# Grpel1 (GrpE protein homolog 1, mitochondrial), Rattus norvegicus

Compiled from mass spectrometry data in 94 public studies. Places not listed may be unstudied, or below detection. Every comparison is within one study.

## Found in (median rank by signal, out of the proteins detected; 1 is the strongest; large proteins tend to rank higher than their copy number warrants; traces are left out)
  atrial cardiomyocytes [rank 240 of 4400 (1 study)]
  kidney tubules [rank 420 of 5900 (1 study)]
  left ventricle [rank 460 of 5400 (1 study)]
  R28 cells [rank 470 of 4200 (1 study)]
  right ventricle [rank 410 of 3200 (2 studies, 400 to 420)]
  heart left ventricle [rank 450 of 3300 (5 studies, 240 to 600)]
  spermatocytes [rank 550 of 4300 (1 study)]
  heart ventricle [rank 440 of 2100 (1 study)]
  kidney [rank 630 of 4000 (6 studies, 580 to 770)]
  glomerulus [rank 790 of 6200 (1 study)]
  INS-1 832/13 cells [rank 600 of 3200 (1 study)]
  heart [rank 490 of 2100 (13 studies, middle half 350 to 600)]
  INS-1E cells [rank 870 of 6300 (2 studies, 490 to 1200)]
  left atrium [rank 820 of 5600 (1 study)]
  spermatids [rank 720 of 4200 (1 study)]
  cardiomyocytes [rank 660 of 3500 (4 studies, 380 to 1300)]
  right atrium [rank 880 of 5700 (1 study)]
  Sertoli cells [rank 800 of 4400 (1 study)]
  primitive heart tube [rank 1200 of 7100 (1 study)]
  lateral septum [rank 840 of 3800 (1 study)]
  liver [rank 810 of 3300 (12 studies, middle half 720 to 870)]
  visual cortex [rank 640 of 1900 (1 study)]
  spinal dorsal horn [rank 600 of 1700 (1 study)]
  cortical neurons [rank 890 of 3300 (2 studies, 660 to 1100)]
  cerebellar white matter [rank 1100 of 4900 (1 study)]
  cultured neuronal cells [rank 1200 of 6300 (1 study)]
  primary hepatocytes [rank 730 of 2200 (1 study)]
  cerebellum molecular layer [rank 1100 of 5100 (1 study)]
  heart primordium [rank 1400 of 7200 (1 study)]
  bone marrow mesenchymal stromal cells [rank 1400 of 7300 (1 study)]
  oligodendrocyte precursor cells [rank 1000 of 3400 (1 study)]
  cardiomyocyte-neuron co-culture [rank 900 of 2500 (1 study)]
  neurointermediate lobe of pituitary [rank 1600 of 7400 (2 studies, 1600 to 1700)]
  testis [rank 1100 of 3000 (4 studies, 1000 to 1200)]
  astrocytes [rank 1200 of 3700 (1 study)]
  spleen [rank 1100 of 2600 (1 study)]
  hippocampus [rank 1400 of 4400 (9 studies, middle half 1200 to 2000)]
  INS-1 cells [rank 1600 of 5000 (1 study)]
  cardiac fibroblasts [rank 1200 of 2800 (1 study)]
  PC12 cells [rank 1400 of 3700 (2 studies, 950 to 1900)]
  submandibular gland [rank 1700 of 4700 (1 study)]
  muscle [rank 970 of 1400 (1 study)]
  thymus [rank 1600 of 3800 (1 study)]
  frontal cortex [rank 2000 of 5800 (2 studies, 1700 to 2200)]
  brain [rank 1500 of 3000 (8 studies, middle half 1300 to 1700)]
  cerebral cortex [rank 1700 of 3900 (1 study)]
  spinal cord [rank 2100 of 5500 (4 studies, 1600 to 4100)]
  lung [rank 2100 of 5100 (3 studies, 1600 to 5900)]
  skeletal muscle [rank 1500 of 2600 (2 studies, 920 to 2000)]
  RCS cells [rank 1700 of 3400 (1 study)]
  medial prefrontal cortex [rank 2000 of 4500 (1 study)]
  medial amygdala [rank 2100 of 4500 (1 study)]
  NR8383 cells [rank 2500 of 6000 (1 study)]
  ovary [rank 1600 of 2400 (1 study)]
  neocortex [rank 1900 of 3300 (1 study)]
  nucleus accumbens [rank 2700 of 5900 (2 studies, 2300 to 3100)]

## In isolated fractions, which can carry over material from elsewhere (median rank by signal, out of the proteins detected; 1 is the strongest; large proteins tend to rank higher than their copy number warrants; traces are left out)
  INS-1E cells, membranes [rank 690 of 9300 (1 study)]
  cardiomyocytes, membranes and myofilaments [rank 280 of 1500 (1 study)]
  right ventricle, mitochondria [rank 590 of 2500 (1 study)]
  frontal cortex, synaptosomes [rank 1100 of 6700 (1 study)]
  INS-1E cells, nucleus [rank 2300 of 9300 (1 study)]

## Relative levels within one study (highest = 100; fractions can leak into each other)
  right ventricle 100, left ventricle 90, left atrium 36, right atrium 26
  heart 100, liver 71, kidney 61, brain 23, down to lung 7
  kidney 100, testis 43, lung 20, skeletal muscle 18
  kidney 100, liver 99, testis 53, brain 42
  fractions of INS-1E cells: membranes 100, whole 64, nucleus 29, cytoplasm 4

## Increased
  angiotumoroid (tumor cells plus microvascular fragments) vs tumor cell spheroid — angiotumoroids of primary rat breast tumor cells co-cultured with adipose-derived microvascular fragments in low-attachment culture vs spheroids of primary rat breast tumor cells grown in low-attachment culture — 1.9-fold (n=4)
  angiotumoroid (tumor cells plus microvascular fragments) vs microvascular fragment spheroid — angiotumoroids of primary rat breast tumor cells co-cultured with adipose-derived microvascular fragments in low-attachment culture vs spheroids of rat adipose-derived microvascular fragments grown in low-attachment culture — 2-fold (n=4)
  7-day myotubes vs undifferentiated myoblasts — membrane-enriched fraction of rat L6 myoblast cell line differentiated into myotubes — 1.4-fold (n=3)
  Torin1 vs untreated, wild type — rat RCS chondrosarcoma cells — 1.5-fold (n=4)

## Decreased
  Tbx18 transduction vs GFP transduction — neonatal rat ventricular myocytes in culture — 1.4-fold (n=5)

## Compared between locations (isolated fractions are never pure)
  brain vs liver — Rattus norvegicus — 2.3-fold lower (n=3)
  cardiac fibroblasts vs cardiomyocytes — Rattus norvegicus — 2.6-fold lower (n=3)
  cytoplasm vs total lysate — Rattus norvegicus INS-1E cells — 19-fold lower (n=3)
  nucleus vs total lysate — Rattus norvegicus INS-1E cells — 2.1-fold lower (n=3)
  kidney vs lung — Rattus norvegicus — 10-fold higher (n=8, technical repeats)
  tubules vs glomeruli, after ex vivo perifusion — Rattus norvegicus — 3.2-fold higher (n=3)
  left atrium vs left ventricle — heart tissue of rats — 2.5-fold lower (n=3)
  liver vs brain — Rattus norvegicus — 2.9-fold higher (n=8, technical repeats)
  lung vs kidney — Rattus norvegicus — 5.4-fold lower (n=4)
  skeletal muscle vs liver, both fresh frozen — Rattus norvegicus — 1.9-fold lower (n=4)
  right atrium vs right ventricle — heart tissue of rats — 3.7-fold lower (n=3)
  skeletal muscle vs heart — Rattus norvegicus — 4.7-fold lower (n=8, technical repeats)
  leg muscle vs kidney — Rattus norvegicus — 5.1-fold lower (n=4)
  testis vs liver, both fresh frozen — Rattus norvegicus — 1.8-fold lower (n=4)
  testis vs kidney — Rattus norvegicus — 2.3-fold lower (n=4)
  testis vs liver — Rattus norvegicus — 1.7-fold lower (n=3)